tagln2 Transgelin, Xenopus tropicalis

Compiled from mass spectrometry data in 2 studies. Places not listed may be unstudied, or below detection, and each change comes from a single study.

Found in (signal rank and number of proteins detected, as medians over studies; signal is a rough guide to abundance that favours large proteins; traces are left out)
• toe tip; rank 65 of 2300 (1 study)
• toe tip with claw; rank 120 of 2100 (1 study)
• back skin; rank 130 of 2100 (1 study)
• embryo; rank 530 of 1900 (1 study)